Title: SF3B1, Splicing factor 3b subunit 1 in Chlorocebus sabaeus

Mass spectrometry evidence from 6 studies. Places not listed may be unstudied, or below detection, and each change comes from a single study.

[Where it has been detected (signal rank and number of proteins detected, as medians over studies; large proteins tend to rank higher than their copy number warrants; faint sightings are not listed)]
  Vero E6 cells; #200 of 5100 (2 studies, 120 to 270)
  COS-7 cells; #310 of 7900 (1 study)
  Vero E6 cells (Chlorocebus sabaeus with Severe acute respiratory syndrome coronavirus 2); #450 of 4300 (5 studies, 120 to 460)